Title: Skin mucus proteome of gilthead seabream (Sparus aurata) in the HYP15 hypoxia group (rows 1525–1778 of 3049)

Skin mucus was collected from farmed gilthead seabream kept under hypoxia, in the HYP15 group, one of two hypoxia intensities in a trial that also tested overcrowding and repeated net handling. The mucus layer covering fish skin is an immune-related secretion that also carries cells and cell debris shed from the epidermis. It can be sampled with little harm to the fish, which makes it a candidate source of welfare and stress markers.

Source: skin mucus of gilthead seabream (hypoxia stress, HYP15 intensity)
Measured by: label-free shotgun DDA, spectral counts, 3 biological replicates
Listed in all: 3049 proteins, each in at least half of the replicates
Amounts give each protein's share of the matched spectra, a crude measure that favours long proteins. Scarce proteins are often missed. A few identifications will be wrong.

SCCPDH (Saccharopine dehydrogenase-like oxidoreductase): 110 ppm; GALC (Galactocerebrosidase): 110 ppm; TRAPPC12 (Trafficking protein particle complex subunit 12): 110 ppm; HEBP2 (Heme binding protein 2): 110 ppm; rhoca (Rho-related GTP-binding protein RhoA-D-like): 110 ppm; GNPNAT1 (Glucosamine 6-phosphate N-acetyltransferase): 110 ppm; erap2 (Aminopeptidase): 110 ppm; zgc:85932 (Zgc:85932): 110 ppm; R3HDM2 (R3H domain containing 2): 110 ppm; SRP54 (Signal recognition particle 54 kDa protein): 110 ppm; TRAPPC11 (Trafficking protein particle complex subunit 11): 110 ppm; MICU1 (Calcium uptake protein 1, mitochondrial): 110 ppm; LOC115571114 (Signal transducer and activator of transcription): 110 ppm; dcx (Doublecortin domain-containing protein): 110 ppm; A0A671XGQ8 (Tripartite motif containing 35-12): 110 ppm; PTPN13 (Protein tyrosine phosphatase non-receptor type 13): 110 ppm.
eif5b (Eukaryotic translation initiation factor 5B): 110 ppm; THUMPD1 (THUMP domain-containing protein 1): 110 ppm; SNX4 (Sorting nexin 4): 110 ppm; GGA1 (Golgi associated, gamma adaptin ear containing, ARF binding protein 1): 110 ppm; si:ch211-114c17.1 (Pre-mRNA-processing factor 39-like): 110 ppm; spaca4l (Lymphocyte antigen-6, epidermis): 110 ppm; SNRPD1 (Small nuclear ribonucleoprotein Sm D1): 110 ppm; PLCB4 (1-phosphatidylinositol 4,5-bisphosphate phosphodiesterase): 110 ppm; itih3b.2 (Inter-alpha-trypsin inhibitor heavy chain 3b, tandem duplicate 2): 110 ppm; WIPF2 (WAS/WASL interacting protein family member 2): 110 ppm; PRPSAP1 (Phosphoribosyl pyrophosphate synthetase associated protein 1): 110 ppm; si:dkey-29p10.4 (Si:dkey-29p10.4): 110 ppm; NCKIPSD (NCK interacting protein with SH3 domain): 110 ppm; SDHA (Succinate dehydrogenase [ubiquinone] flavoprotein subunit, mitochondrial): 110 ppm; A0A671YKG0 (Uncharacterized protein): 110 ppm; RPS6KB2 (Ribosomal protein S6 kinase beta-2): 110 ppm.
ARIH2 (RBR-type E3 ubiquitin transferase): 110 ppm; CHMP3 (Charged multivesicular body protein 3): 110 ppm; ADRM1 (ADRM1 26S proteasome ubiquitin receptor): 110 ppm; UBE2K (Ubiquitin-conjugating enzyme E2 K): 110 ppm; TBC1D23 (TBC1 domain family member 23): 110 ppm; si:ch211-161h7.8 (Thiosulfate:glutathione sulfurtransferase-like): 110 ppm; NPC2 (NPC intracellular cholesterol transporter 2): 110 ppm; fgb (Fibrinogen beta chain): 110 ppm; PDPK1 (3-phosphoinositide-dependent protein kinase 1): 110 ppm; COL1A1 (Collagen, type I, alpha 1b): 110 ppm; SPON1 (Spondin-1): 110 ppm; RABGAP1L (RAB GTPase activating protein 1 like): 110 ppm; LOC115573300 (Uncharacterized protein): 110 ppm; si:ch211-153b23.5 (Si:ch211-153b23.5): 110 ppm; SART3 (Spliceosome associated factor 3, U4/U6 recycling protein): 110 ppm; RENBP (N-acylglucosamine 2-epimerase): 110 ppm.
CHD4 (Chromodomain helicase DNA binding protein 4): 110 ppm; TPP1 (Tripeptidyl-peptidase 1): 110 ppm; LOC115585860 (Lysozyme g): 110 ppm; LOC115596518 (Histone H4): 110 ppm; krt1-c5 (Keratin, type 1, gene c5): 110 ppm; VPS25 (Vacuolar protein-sorting-associated protein 25): 110 ppm; SF3A2 (Splicing factor 3A subunit 2): 110 ppm; RPL22 (Large ribosomal subunit protein eL22): 110 ppm; ARHGAP45 (Rho GTPase activating protein 45): 110 ppm; rbmx (RNA binding motif protein X-linked): 110 ppm; WDR91 (WD repeat-containing protein 91): 110 ppm; PI4KA (1-phosphatidylinositol 4-kinase): 110 ppm; UBE2D1 (E2 ubiquitin-conjugating enzyme): 110 ppm; BAIAP2 (BAR/IMD domain-containing adapter protein 2): 110 ppm; FNTB (Protein farnesyltransferase subunit beta): 110 ppm; LOC115582201 (Phospholipase A2): 110 ppm.
dhrs4 (Dehydrogenase/reductase (SDR family) member 4): 110 ppm; SRP68 (Signal recognition particle subunit SRP68): 110 ppm; A0A671U7V8 (Ubiquitin-conjugating enzyme E2 variant 1): 110 ppm; LOC115581582 (Uncharacterized LOC115581582): 110 ppm; hsc70 (Heat shock cognate 70): 110 ppm; LOC115582958 (Calpain 1, (mu/I) large subunit b): 110 ppm; ADHFE1 (Hydroxyacid-oxoacid transhydrogenase, mitochondrial): 110 ppm; SMNDC1 (Survival of motor neuron-related-splicing factor 30): 110 ppm; ITIH3 (Inter-alpha-trypsin inhibitor heavy chain H3): 110 ppm; SMARCB1 (SWI/SNF-related matrix-associated actin-dependent regulator of chromatin subfamily B member 1): 110 ppm; PSMD5 (26S proteasome non-ATPase regulatory subunit 5): 110 ppm; A0A671UWN0 (CARD domain-containing protein): 110 ppm; rela (V-rel avian reticuloendotheliosis viral oncogene homolog A): 110 ppm; LOC115596137 (Nuclear factor 7, brain-like): 110 ppm; MAGI1 (Membrane-associated guanylate kinase, WW and PDZ domain-containing protein 1): 110 ppm; AADAT (Kynurenine/alpha-aminoadipate aminotransferase, mitochondrial): 110 ppm.
LOC115580158 (Globoside alpha-1,3-N-acetylgalactosaminyltransferase 1-like): 110 ppm; CUL7 (Cullin 7): 110 ppm; SHC1 (SHC-transforming protein 1): 110 ppm; EPS8L2 (Epidermal growth factor receptor kinase substrate 8-like protein 2): 110 ppm; CTDP1 (RNA polymerase II subunit A C-terminal domain phosphatase): 110 ppm; COG5 (Conserved oligomeric Golgi complex subunit 5): 110 ppm; KPNA3 (Importin subunit alpha): 110 ppm; PARN (Poly(A)-specific ribonuclease PARN): 110 ppm; KYAT1 (Kynurenine--oxoglutarate transaminase 3): 110 ppm; VASP (Vasodilator stimulated phosphoprotein a): 110 ppm; SELENOO (Selenoprotein O): 110 ppm; mapk14b (mitogen-activated protein kinase): 110 ppm; fadd (Fas (tnfrsf6)-associated via death domain): 110 ppm; LOC115571062 (Epidermal growth factor receptor kinase substrate 8-like protein 1): 110 ppm; MCM5 (DNA replication licensing factor MCM5): 110 ppm; eps8l1a (EPS8 signaling adaptor L1a): 110 ppm.
parp4 (Poly [ADP-ribose] polymerase): 110 ppm; IPO4 (Importin 4): 110 ppm; ATP5D (ATP synthase F(1) complex subunit delta, mitochondrial): 110 ppm; LOC115577700 (Carcinoembryonic antigen-related cell adhesion molecule 20-like): 110 ppm; TBCA (Tubulin-specific chaperone A): 110 ppm; CZIB (CXXC motif containing zinc binding protein): 110 ppm; A0A671UPQ6 (Si:dkey-85k7.12): 110 ppm; MCM3 (DNA replication licensing factor MCM3): 110 ppm; A0A671YAQ8 (Versican core protein): 100 ppm; RPS24 (40S ribosomal protein S24): 100 ppm; CAVIN1 (Caveolae associated protein 1b): 100 ppm; LOC115566665 (Protein S100-G-like): 100 ppm; RPL11 (Large ribosomal subunit protein uL5): 100 ppm; RAB18 (small monomeric GTPase): 100 ppm; AKT1 (RAC-alpha serine/threonine-protein kinase): 100 ppm; TTLL12 (Tubulin tyrosine ligase-like family, member 12): 100 ppm.
LOC115590491 (AH domain-containing protein): 100 ppm; LOC115594248 (C3/C5 convertase): 100 ppm; TXNIP (Thioredoxin-interacting protein): 100 ppm; RPS6KA4 (Ribosomal protein S6 kinase): 100 ppm; ARRB2 (Arrestin beta 2): 100 ppm; LOC115570066 (Microtubule-associated protein futsch-like): 100 ppm; PEBP4 (Phosphatidylethanolamine binding protein 4): 100 ppm; ELOC (Elongin-C): 100 ppm; TBC1D13 (TBC1 domain family member 13): 100 ppm; LOC115576375 (Ubiquinol-cytochrome c reductase core protein 2a): 100 ppm; OXR1 (Oxidation resistance protein 1): 100 ppm; POLR2B (DNA-directed RNA polymerase subunit beta): 100 ppm; gnsb (N-acetylglucosamine-6-sulfatase): 100 ppm; PCBD1 (Pterin-4-alpha-carbinolamine dehydratase): 100 ppm; ME1 (Malic enzyme): 100 ppm; INPP5F (Inositol polyphosphate-5-phosphatase F): 100 ppm.
LOC115571266 (Annexin): 100 ppm; CRELD2 (Cysteine-rich with EGF-like domains 2): 100 ppm; KIF1B (plus-end-directed kinesin ATPase): 100 ppm; SHOC2 (Leucine-rich repeat protein SHOC-2): 100 ppm; ACP6 (Acid phosphatase 6, lysophosphatidic): 99 ppm; CYB5R3 (NADH-cytochrome b5 reductase): 99 ppm; PPCS (Phosphopantothenate--cysteine ligase): 99 ppm; LOC115584951 (ST14 transmembrane serine protease matriptase b): 99 ppm; RNF40 (E3 ubiquitin protein ligase): 99 ppm; IARS2 (Isoleucine--tRNA ligase, mitochondrial): 99 ppm; EIF2A (Eukaryotic translation initiation factor 2A): 99 ppm; NEDD8 (Ubiquitin-like protein NEDD8): 99 ppm; AUH (AU RNA binding protein/enoyl-CoA hydratase): 99 ppm; man2c1 (Alpha-mannosidase 2C1): 99 ppm; SNRNP40 (U5 small nuclear ribonucleoprotein 40 kDa protein): 99 ppm; AP1G2 (AP-1 complex subunit gamma): 99 ppm.
RPRD1B (Regulation of nuclear pre-mRNA domain containing 1B): 99 ppm; WDR11 (WD repeat-containing protein 11): 99 ppm; KIAA1143 (Zgc:77056): 99 ppm; DMGDH (Dimethylglycine dehydrogenase, mitochondrial): 99 ppm; BOLA2B (BolA family member 2B): 99 ppm; STAM2 (Signal transducing adaptor molecule (SH3 domain and ITAM motif) 2): 99 ppm; LOC115576013 (Ferritin): 99 ppm; LOC115573374 (Rho GTPase activating protein 12a): 99 ppm; MAGOHB (Protein mago nashi homolog): 99 ppm; MYO18A (Myosin XVIIIA): 99 ppm; FARSA (Phenylalanine--tRNA ligase alpha subunit): 99 ppm; A0A671W4A9 (Cadherin 26, tandem duplicate 1): 99 ppm; LOC115582423 (Lysozyme g): 99 ppm; A0A671V056 (Tripartite motif-containing protein 16-like): 99 ppm; AP2M1 (Adaptor related protein complex 2 subunit mu 1): 99 ppm; A0A671Z4R3 (Tripartite motif-containing protein 16-like): 99 ppm.
RBM45 (RNA binding motif protein 45): 99 ppm; MBNL1 (Muscleblind-like splicing regulator 1): 99 ppm; si:ch211-175m2.5 (Si:ch211-175m2.5): 99 ppm; PUDP (Pseudouridine-5'-phosphatase): 99 ppm; SHMT2 (Serine hydroxymethyltransferase): 99 ppm; TRAP1 (Heat shock protein 75 kDa, mitochondrial): 99 ppm; LOC115579149 (US22 family protein): 99 ppm; SHMT1 (Serine hydroxymethyltransferase): 99 ppm; TRADD (Tumor necrosis factor receptor type 1-associated DEATH domain protein): 99 ppm; ECI1 (Enoyl-CoA delta isomerase 1, mitochondrial): 99 ppm; rab1ba (Ras-related protein Rab-1A-like): 99 ppm; TRIM36 (Tripartite motif containing 36): 93 ppm; ifi44g (G domain-containing protein): 93 ppm; IGBP1C (Immunoglobulin (CD79A) binding protein 1): 93 ppm; ARHGAP1 (Rho GTPase activating protein 1): 93 ppm; ESYT1 (Extended synaptotagmin 1): 93 ppm.
GRHL1 (Grainyhead-like transcription factor 1): 93 ppm; ZZEF1 (Zinc finger ZZ-type and EF-hand domain containing 1): 93 ppm; PTGR1 (Prostaglandin reductase 1): 93 ppm; rtn3 (Reticulon): 93 ppm; ABRAXAS2 (Abraxas 2, BRISC complex subunit): 93 ppm; AP3B1 (AP-3 complex subunit beta): 93 ppm; POLR2A (DNA-directed RNA polymerase subunit): 93 ppm; dynll2b (Dynein light chain): 93 ppm; THYN1 (Thymocyte nuclear protein 1): 93 ppm; LOC115596477 (Multiple inositol polyphosphate phosphatase 1): 93 ppm; LOC115590463 (Poly [ADP-ribose] polymerase): 93 ppm; LOC115573164 (Desmoglein 2): 93 ppm; si:ch211-212k18.15 (Probable E3 ubiquitin-protein ligase ARI5): 92 ppm; RNF20 (E3 ubiquitin protein ligase): 92 ppm; DGKA (Diacylglycerol kinase): 92 ppm; PPIL1 (Peptidyl-prolyl cis-trans isomerase): 92 ppm.
hmgb1b (High mobility group box 1b): 92 ppm; ATP6V1D (V-type proton ATPase subunit D): 92 ppm; BABAM1 (BRISC and BRCA1-A complex member 1): 92 ppm; SNX9 (Sorting nexin): 92 ppm; NUDT5 (ADP-sugar pyrophosphatase): 92 ppm; BCKDHB (2-oxoisovalerate dehydrogenase subunit beta, mitochondrial): 92 ppm; zc3h14 (Zinc finger CCCH domain-containing protein 14): 92 ppm; chmp4c (Charged multivesicular body protein 4C): 92 ppm; TTC38 (Tetratricopeptide repeat protein 38): 92 ppm; FBLIM1 (Filamin binding LIM protein 1): 92 ppm; METTL14 (N(6)-adenosine-methyltransferase non-catalytic subunit METTL14): 92 ppm; GIT1 (GIT ArfGAP 1): 92 ppm; CANX (Calnexin): 92 ppm; LOC115595766 (GTPase IMAP family member 4-like): 92 ppm; MCM4 (DNA replication licensing factor MCM4): 92 ppm; SAMHD1 (Deoxynucleoside triphosphate triphosphohydrolase SAMHD1): 92 ppm.
UFD1 (Ubiquitin recognition factor in ER-associated degradation protein 1): 92 ppm; RPS23 (Small ribosomal subunit protein uS12): 92 ppm; CAB39 (Calcium binding protein 39): 92 ppm; LOC115585609 (Formin-like protein 13): 92 ppm; LOC115577851 (Zinc finger protein RFP-like): 92 ppm; LARP6 (La ribonucleoprotein 6, translational regulator a): 92 ppm; smad2 (Mothers against decapentaplegic homolog): 92 ppm; PARG (poly(ADP-ribose) glycohydrolase): 92 ppm; PITRM1 (Presequence protease, mitochondrial): 92 ppm; CCDC124 (Coiled-coil domain containing 124): 92 ppm; ATG3 (Ubiquitin-like-conjugating enzyme ATG3): 92 ppm; RAB2A (RAB2A, member RAS oncogene family): 92 ppm; tbl1xr1a (TBL1X/Y related 1): 92 ppm; cyldl (Ubiquitin carboxyl-terminal hydrolase CYLD): 92 ppm; PIK3R1 (Phosphatidylinositol 3-kinase regulatory subunit alpha): 92 ppm, found in 2 of 3; HIBCH (3-hydroxyisobutyryl-CoA hydrolase): 92 ppm.
HAGH (Hydroxyacylglutathione hydrolase, mitochondrial): 92 ppm; DOCK2 (Dedicator of cytokinesis 2): 92 ppm, found in 2 of 3; ARFGEF1 (ARF guanine nucleotide exchange factor 1): 92 ppm; zgc:174935 (Zgc:174935): 86 ppm; DUSP23 (Dual specificity protein phosphatase 23): 86 ppm; hdac10 (Histone deacetylase 10): 86 ppm; CP (Hephaestin): 86 ppm; UFM1 (Ubiquitin-fold modifier 1): 86 ppm; A0A671X3P8 (Si:dkey-87o1.2): 86 ppm; ABCF3 (ATP-binding cassette sub-family F member 3): 86 ppm; ENOSF1 (Enolase superfamily member 1): 86 ppm; cdc42l (Cell division control protein 42 homolog): 86 ppm; RABEP1 (Rab GTPase-binding effector protein 1): 86 ppm; crip1 (LIM zinc-binding domain-containing protein): 86 ppm; RPL5 (Large ribosomal subunit protein uL18): 86 ppm; LOC115566482 (Direct IAP-binding protein with low pI): 86 ppm.
nif3l1 (NIF3-like protein 1): 85 ppm, found in 2 of 3; galk1 (Galactokinase): 85 ppm; prss59 (Serine protease 59, putative): 85 ppm; GALNT7 (Polypeptide N-acetylgalactosaminyltransferase): 85 ppm; MYO6 (Unconventional myosin-VI): 85 ppm; SNRPA (U1 small nuclear ribonucleoprotein A): 85 ppm; AGT (Angiotensinogen): 85 ppm; EIF6 (Eukaryotic translation initiation factor 6): 85 ppm; NUP50 (Nuclear pore complex protein Nup50): 85 ppm; A0A671WG47 (Uncharacterized protein): 85 ppm; CNOT8 (poly(A)-specific ribonuclease): 85 ppm; RNLS (Renalase, FAD-dependent amine oxidase): 85 ppm; TBRG4 (FAST kinase domain-containing protein 4): 85 ppm; ARL1 (ADP-ribosylation factor-like protein 1): 85 ppm.